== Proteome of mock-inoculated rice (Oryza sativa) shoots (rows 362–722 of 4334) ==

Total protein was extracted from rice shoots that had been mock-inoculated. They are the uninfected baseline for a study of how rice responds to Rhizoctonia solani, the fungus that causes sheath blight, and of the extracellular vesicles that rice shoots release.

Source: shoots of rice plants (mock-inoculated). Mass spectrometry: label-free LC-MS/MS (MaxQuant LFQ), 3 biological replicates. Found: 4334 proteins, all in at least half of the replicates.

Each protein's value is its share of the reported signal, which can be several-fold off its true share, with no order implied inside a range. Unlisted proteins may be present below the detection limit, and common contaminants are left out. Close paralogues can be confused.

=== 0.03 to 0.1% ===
Gene	Protein
24K23.14	DUF26-like protein
ACBP1	Acyl-CoA-binding domain-containing protein 1
ACC1	Acetyl-CoA carboxylase 1
ACT1	Actin-1
ACT2	Actin-2
ADH1	Alcohol dehydrogenase 1
ADK-B	Adenylate kinase 4
AGD2	Probable LL-diaminopimelate aminotransferase, chloroplastic
APX4	Probable L-ascorbate peroxidase 4, peroxisomal
APX6	Probable L-ascorbate peroxidase 6, chloroplastic/mitochondrial
atpF	ATP synthase subunit b, chloroplastic
BADH2	Betaine aldehyde dehydrogenase 2
BGLU8	Beta-glucosidase 8
CC-1	Cytochrome c
CHLI	Magnesium-chelatase subunit ChlI, chloroplastic
CHLP	Geranylgeranyl diphosphate reductase, chloroplastic
CML7	Probable calcium-binding protein CML7
CPK1	Calcium-dependent protein kinase 1
CPX	Oxygen-dependent coproporphyrinogen-III oxidase, chloroplastic
CSP1	Cold shock domain protein 1
DJA8/DJA7B/DJA7A	Chaperone protein dnaJ A8, chloroplastic
DPE1	4-alpha-glucanotransferase DPE1, chloroplastic/amyloplastic
DPE2	4-alpha-glucanotransferase DPE2
FAH	Fumarylacetoacetase
Fer2	Ferritin
GAPC3	Glyceraldehyde-3-phosphate dehydrogenase 3, cytosolic
GBP	GTP-binding protein
GDH1	Glutamate dehydrogenase 1, mitochondrial
GF14A	14-3-3-like protein GF14-A
GF14D	14-3-3-like protein GF14-D
GF14E	14-3-3-like protein GF14-E
GLO3	Glycolate oxidase 3
GME-1	GDP-mannose 3,5-epimerase 1
GRC2	Glutathione reductase, cytosolic
GSH1-2	Glutamate--cysteine ligase B, chloroplastic
HEMB	Delta-aminolevulinic acid dehydratase, chloroplastic
HIR1	Hypersensitive-induced response protein 1
ISPG	4-hydroxy-3-methylbut-2-en-1-yl diphosphate synthase (ferredoxin), chloroplastic
KMK0024M20.13	Os06g0157000 protein
KOB1	Probable voltage-gated potassium channel subunit beta
kr1	Kelch repeat containing protein
LOC_Os03g02040	Os03g0111200 protein
LOC_Os03g04590	60S ribosomal protein L23, putative, expressed
LOC_Os03g06200	Phosphoserine aminotransferase
LOC_Os03g07570	alanine--glyoxylate transaminase
LOC_Os03g10190	serine--tRNA ligase
LOC_Os03g12250	Leucine Rich Repeat family protein, expressed
LOC_Os03g14450	phosphopyruvate hydratase
LOC_Os03g18590	Malonyl CoA-acyl carrier protein transacylase containing protein, expressed
LOC_Os03g37970	60S ribosomal protein L13
LOC_Os03g40830	Cucumisin-like serine protease, putative, expressed
LOC_Os03g42220	T-complex protein 1 subunit beta
LOC_Os03g48850	valine--tRNA ligase
LOC_Os03g50520	Dynamin-related protein 1C, putative, expressed
LOC_Os03g58430	40S ribosomal protein S15, putative, expressed
LOC_Os03g58470	Linker histone H1 and H5 family protein, expressed
LOC_Os03g60620	Heat shock cognate 70 kDa protein 2, putative, expressed
LOC_Os03g62620	Os03g0843300 protein
LOC_Os03g63410	Elongation factor Tu
LOC_Os10g05069	Alpha-mannosidase
LOC_Os10g07210	Hsp20/alpha crystallin family protein, expressed
LOC_Os10g10244	Alanine--tRNA ligase
LOC_Os10g17280	ATP synthase subunit gamma, mitochondrial
LOC_Os10g35960	Malic enzyme
LOC_Os10g38580	Glutathione S-transferase
LOC_Os10g39440	Hexose transporter, putative, expressed
LOC_Os10g41960	Eukaryotic translation initiation factor 3 subunit B
LOC_Os12g02370	Chalcone-flavonone isomerase family protein
LOC_Os12g04440	2-isopropylmalate synthase
LOC_Os12g13320	argininosuccinate synthase
LOC_Os12g23180	Os12g0420200 protein
LOC_Os12g32240	Eukaryotic translation initiation factor 5A
LOC_Os12g42550	Methyl-CpG binding domain containing protein, expressed
LTP	Non-specific lipid-transfer protein 1
nad7	NADH dehydrogenase [ubiquinone] iron-sulfur protein 2
NMCP1A	Nuclear matrix constituent protein 1a
NTF2	Nuclear transport factor 2
NTRB	Thioredoxin reductase NTRB
OPR7	12-oxophytodienoate reductase 7
Os01g0120800	Eukaryotic translation initiation factor 3 large subunit
Os01g0130400	Os01g0130400 protein
Os01g0191200	Os01g0191200 protein
Os01g0231700	Os01g0231700 protein
Os01g0312500	Pectinesterase
Os01g0337900	Dihydrolipoyl dehydrogenase
Os01g0348600	Glyoxysomal fatty acid beta-chain multifunctional protein
Os01g0639900	Carbonic anhydrase
Os01g0878900	Os01g0878900 protein
Os01g0897800	Os01g0897800 protein
Os01g0938900	NAC transcription factor
Os02g0123500	Os02g0123500 protein
Os02g0131400	Os02g0131400 protein
Os02g0167700	Cullin-associated NEDD8-dissociated protein 1
Os02g0194100	Citrate synthase
Os02g0220500	Elongation factor 1-gamma 2
Os02g0287000	Small ribosomal subunit protein eS1
Os02g0325100	26S proteasome regulatory subunit 6B homolog
Os02g0332200	T-complex protein 1 subunit delta
Os02g0634500	ATP-dependent Clp protease proteolytic subunit
Os02g0634900	Proteasome subunit alpha type
Os02g0644100	Os02g0644100 protein
Os02g0686400	aspartate--tRNA ligase
Os02g0704800	ornithine carbamoyltransferase
Os02g0736400	dihydropyrimidine dehydrogenase (NADP(+))
Os02g0738900	dynamin GTPase
Os02g0779200	Os02g0779200 protein
Os02g0805200	Proliferating cell nuclear antigen
Os02g0815500	Alcohol dehydrogenase class-3
Os02g0816800	Os02g0816800 protein
Os02g0830100	oligopeptidase A
Os03g0267300	Fructose-1,6-bisphosphatase, chloroplastic
Os03g0337600	Uroporphyrinogen decarboxylase 2, chloroplastic
Os03g0355600	Os03g0355600 protein
Os03g0586800	Lysine--tRNA ligase
Os03g0610650	Serpin-ZXA
Os03g0743400/Os03g0162200	Probable histone H2A variant 3
Os03g0776000	Glucose-6-phosphate isomerase, cytosolic A
Os04g0103200	Eukaryotic translation initiation factor 3 subunit M
Os04g0119400	Pyruvate dehydrogenase E1 component subunit alpha-3, chloroplastic
Os04g0338000	Probable aldo-keto reductase 2
Os04g0394200	dihydrolipoyllysine-residue succinyltransferase
Os04g0462900	Prohibitin
Os04g0505200	OSJNBa0014K14.21 protein
Os04g0551800	T-complex protein 1 subunit alpha
Os04g0592400	Os04g0592400 protein
Os04g0602100	Thylakoid lumenal 29 kDa protein, chloroplastic
Os04g0644400	Os04g0644400 protein
Os04g0650000	Oryzain alpha chain
Os04g0670200	Oryzain beta chain
Os04g0679400	Os04g0679400 protein
Os04g0687100	Soluble inorganic pyrophosphatase
Os05g0108800	Cytochrome b5
Os05g0110300	Os05g0110300 protein
Os05g0147400	Chaperonin protein
Os05g0155100	Os05g0155100 protein
Os05g0190300	Os05g0190300 protein
Os05g0295800	Lactoylglutathione lyase
Os05g0301700	Os05g0301700 protein
Os05g0302700	ADP/ATP translocase
Os05g0368300	40S ribosomal protein S4
Os05g0375400	Os05g0375400 protein
Os05g0388500	Ribosomal protein
Os05g0503300	assimilatory sulfite reductase (ferredoxin)
Os05g0508500	Phloem sap 13 kDa protein 1
Os05g0516600	Os05g0516600 protein
Os05g0543200	Os05g0543200 protein
Os05g0553700	Os05g0553700 protein
Os05g0566500	Eukaryotic translation initiation factor 3 subunit D
Os05g0567100	Aspartic proteinase oryzasin-1
Os05g0595400	Nucleoside diphosphate kinase
Os05g0597100	Os05g0597100 protein
Os06g0104400	Os06g0104400 protein
Os06g0143900	Coatomer subunit beta'-1
Os06g0167600/Os06g0177100/PAC1A	Proteasome subunit alpha type-4-2
Os06g0173100	Os06g0173100 protein
Os06g0232000	Os06g0232000 protein
Os06g0304600	Os06g0304600 protein
Os06g0320500	Chlorophyll a-b binding protein, chloroplastic
Os06g0486800	Formate dehydrogenase 1, mitochondrial
Os06g0531200	Os06g0531200 protein
Os06g0538000	T-complex protein 1 subunit gamma
Os06g0562600	T-complex protein 1 subunit epsilon
Os06g0573600	Beta-galactosidase 9
Os06g0608700	Fructose-bisphosphate aldolase
Os06g0611900	Os06g0611900 protein
Os06g0708500	Peptidyl-prolyl cis-trans isomerase
Os06g0728000	HMG protein
Os07g0176900	ribose-5-phosphate isomerase
Os07g0181000	Pyruvate kinase
Os07g0201100	Coatomer subunit gamma-2
Os07g0420700	Os07g0420700 protein
Os07g0435300	Os07g0435300 protein
Os07g0496000	Os07g0496000 protein
Os07g0496200	Malic enzyme
Os07g0545400	Probable histone H2A.2
Os07g0546000	isopentenyl-diphosphate Delta-isomerase
Os07g0609000	Os07g0609000 protein
Os07g0622100	40S ribosomal protein S6
Os07g0657200	Os07g0657200 protein
Os08g0114300	L-gulonolactone oxidase
Os08g0117300	Small ribosomal subunit protein uS15y
Os08g0120500	Os08g0120500 protein
Os08g0231400	Germin-like protein 8-12
Os08g0234000	Os08g0234000 protein
Os08g0295300	threonine--tRNA ligase
Os08g0327400	Enoyl-[acyl-carrier-protein] reductase [NADH] 1, chloroplastic
Os08g0382400	peptidylprolyl isomerase
Os08g0398700	Aminopeptidase M1-B
Os08g0440100	Os08g0440100 protein
Os08g0440800	NADP-dependent glyceraldehyde-3-phosphate dehydrogenase
Os08g0487800	Os08g0487800 protein
Os08g0502700	alanine--glyoxylate transaminase
Os08g0532800	Os08g0532800 protein
Os08g0545200	Os08g0545200 protein
Os08g0548900	Proteasome subunit alpha type-7-A
Os08g0557100	Os08g0557100 protein
Os08g0562100	malate dehydrogenase (NADP(+))
Os09g0252100	Os09g0252100 protein
Os09g0279500	Small ribosomal subunit protein cS22
Os09g0394900	Annexin
Os09g0446800	Formate--tetrahydrofolate ligase
Os09g0503400	leucine--tRNA ligase
Os09g0509200	Pyruvate dehydrogenase E1 component subunit beta-2, mitochondrial
Os09g0529100	Probable 6-phosphogluconolactonase 4, chloroplastic
Os09g0537700	Os09g0537700 protein
Os09g0565200	Os09g0565200 protein
Os10g0397400	Os10g0397400 protein
Os10g0492000	Os10g0492000 protein
Os10g0493600	Alpha-galactosidase
Os10g0505700	Nonspecific lipid-transfer protein 2, putative, expressed
Os12g0429200	Beta-galactosidase 15
Os12g0615400	2-methyl-6-phytyl-1,4-hydroquinone methyltransferase 2, chloroplastic
OsICDH	Isocitrate dehydrogenase [NADP]
OsPBA1	Proteasome subunit beta
OsRPT4	26S proteasome regulatory particle triple-A ATPase subunit4
OsRPT6	26S proteasome regulatory particle triple-A ATPase subunit6
P0468H06.14-1	peptidylprolyl isomerase
PAF1	Proteasome subunit alpha type-1
PAG1	Proteasome subunit alpha type-3
PBD1	Proteasome subunit beta type-2
PIP1-1	Aquaporin PIP1-1
PIP2-2	Probable aquaporin PIP2-2
PL10B	DEAD-box ATP-dependent RNA helicase 52B
PLD2	Phospholipase D alpha 2
POX22.3	Peroxidase 22.3
PPDK1	Pyruvate, phosphate dikinase 1, chloroplastic
PRP19	Pre-mRNA-processing factor 19
prx3	Peroxidase
prx90	Peroxidase
prx99	Peroxidase
PSBS1	Photosystem II 22 kDa protein 1, chloroplastic
RCS3	Cysteine synthase
RIC1	Ras-related protein RIC1
RPL12-2	Large ribosomal subunit protein bL12c
RPL7A-1/RPL7A-2	Large ribosomal subunit protein eL8z
RPN2	Dolichyl-diphosphooligosaccharide--protein glycosyltransferase subunit 2
RPS10-2/RPS10-1	Small ribosomal subunit protein eS10y
RPS7	Small ribosomal subunit protein eS7
RPT1B/RPT1A	26S proteasome regulatory subunit 7B
SBP	Os01g0916400 protein
SDH1	Succinate dehydrogenase [ubiquinone] flavoprotein subunit, mitochondrial
SODA	Superoxide dismutase [Mn], mitochondrial
SYP132	Syntaxin-132
TBP2	26S proteasome regulatory subunit 4 homolog
TOC75	Protein TOC75, chloroplastic
TPP2	Tripeptidyl-peptidase 2
TPR3	Protein TPR3
TRXH	Thioredoxin H1
TUBB2	Tubulin beta-2 chain
UAM2	Probable inactive UDP-arabinopyranose mutase 2
UBC5B	Ubiquitin-conjugating enzyme E2 5B
UGD1	UDP-glucose 6-dehydrogenase 1

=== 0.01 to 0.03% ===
Gene	Protein name
CAD2	Cinnamyl alcohol dehydrogenase 2
CAD8C	Probable cinnamyl alcohol dehydrogenase 8C
COPE1	Coatomer subunit epsilon-1
CPK19	Calcium-dependent protein kinase 19
GSTZ5	Protein IN2-1 homolog B
H3	Histone H3.3
HCF136	Photosystem II stability/assembly factor HCF136, chloroplastic
HSP81-1	Heat shock protein 81-1
LOC_Os03g21370	Expressed protein
LOC_Os03g21950	fumarate hydratase
LOC_Os03g53270	Os03g0744600 protein
LOC_Os03g59590	Mitochondrial Rho GTPase
LOC_Os03g60740	Expressed protein
LOC_Os10g11140	phosphoglucomutase (alpha-D-glucose-1,6-bisphosphate-dependent)
LOC_Os10g31950	acetyl-CoA C-acyltransferase
LOC_Os10g41470	60S ribosomal protein L27
LOC_Os11g07670	Dirigent protein
LOC_Os11g21990	Expressed protein
LOC_Os11g41610	40S ribosomal protein S29, putative, expressed
LOC_Os12g07220	Expressed protein
LOC_Os12g07740	protein-synthesizing GTPase
LOC_Os12g34524	Peroxidase
LOC_Os12g36640	Fiber protein Fb19, putative, expressed
LOC_Os12g38150	Os12g0569300 protein
LTD	Protein LHCP TRANSLOCATION DEFECT
LTP2-A	Non-specific lipid-transfer protein 2A
LYSA	Probable diaminopimelate decarboxylase, chloroplastic
NAD9	NADH dehydrogenase [ubiquinone] iron-sulfur protein 3
NAP1;1	Nucleosome assembly protein 1;1
NAP1;2	Nucleosome assembly protein 1;2
NSF	Vesicle-fusing ATPase
OPR11	Putative 12-oxophytodienoate reductase 11
orf25	ATP synthase protein MI25
Os01g0180300	Os01g0180300 protein
Os01g0210500	Os01g0210500 protein
Os01g0357100	Ferredoxin--nitrite reductase, chloroplastic
Os01g0739000	Mitochondrial processing peptidase
Os01g0750000	GTP-binding protein GTP1
Os01g0822900	Non-specific lipid-transfer protein
Os01g0851700	Alpha-1,4 glucan phosphorylase
Os01g0915800	peptidylprolyl isomerase
Os02g0101500	glycerate dehydrogenase
Os02g0170100	Glycine cleavage system H protein
Os02g0586400	Os02g0586400 protein
Os02g0690800	Acetylornithine deacetylase
Os03g0141000	Os03g0141000 protein
Os03g0281600	P-type Ca(2+) transporter
Os03g0700700	Probable linoleate 9S-lipoxygenase 4
Os04g0121100	Os04g0121100 protein
Os04g0322100	Os04g0322100 protein
Os04g0346100	40S ribosomal protein S27
Os04g0372800	Os04g0372800 protein
Os04g0398300	Os04g0398300 protein
Os04g0444600	Os04g0444600 protein
Os04g0601700	V-type proton ATPase subunit G
Os05g0115900	Beta-hexosaminidase
Os05g0189300	Os05g0189300 protein
Os05g0218400	non-specific serine/threonine protein kinase
Os05g0230600	ER membrane protein complex subunit 1
Os05g0230900	Lactoylglutathione lyase
Os05g0291700	Os05g0291700 protein
Os05g0310800	Coatomer subunit delta-1
Os05g0350600	Os05g0350600 protein
Os05g0387200	Os05g0387200 protein
Os05g0477300	40S ribosomal protein S26
Os05g0509200	Os05g0509200 protein
Os05g0582800	Carboxypeptidase
Os06g0119600	Os06g0119600 protein
Os06g0214850	Os06g0214850 protein
Os06g0223800	Os06g0223800 protein
Os06g0508700	Probable methionine--tRNA ligase
Os06g0598900	Serine-threonine kinase receptor-associated protein
Os06g0645400	isoleucine--tRNA ligase
Os06g0665100	Os06g0665100 protein
Os06g0687700	CCT-eta
Os06g0719600	Os06g0719600 protein
Os07g0108300	Alanine aminotransferase 2
Os07g0150100	Os07g0150100 protein
Os07g0168600	glucan endo-1,3-beta-D-glucosidase
Os07g0262200	Prohibitin
Os07g0516200	Os07g0516200 protein
Os07g0570700	Ribosome-recycling factor, chloroplastic
Os07g0597000	Eukaryotic translation initiation factor 5A
Os07g0631900	Os07g0631900 protein
Os08g0206900	Os08g0206900 protein
Os08g0282400	Os08g0282400 protein
Os08g0342400	Os08g0342400 protein
Os08g0504500	Os08g0504500 protein
Os09g0438700	20 kDa chaperonin, chloroplastic
Os09g0484200	Os09g0484200 protein
Os09g0535900	Os09g0535900 protein
Os12g0616900	Pyruvate dehydrogenase E1 component subunit beta-3, chloroplastic
Os21D7	21D7
OsRPN11	26S proteasome regulatory particle non-ATPase subunit11
OST48	Dolichyl-diphosphooligosaccharide--protein glycosyltransferase 48 kDa subunit
P0560C03.1	threonine synthase
P0648C09.9	Os01g0874700 protein
prx15	Peroxidase
PRX74	Peroxidase 1
PRXIIE-1	Peroxiredoxin-2E-1, chloroplastic
RCS1	Cysteine synthase
ROMT-17	Tricin synthase 2
RPN10	26S proteasome non-ATPase regulatory subunit 4 homolog
RPS21	Small ribosomal subunit protein eS21
RPS3A	Small ribosomal subunit protein eS1
SAM1	S-adenosylmethionine synthase 1
SGT1	Protein SGT1 homolog
SPS4	Probable sucrose-phosphate synthase 4
TUBB7	Tubulin beta-7 chain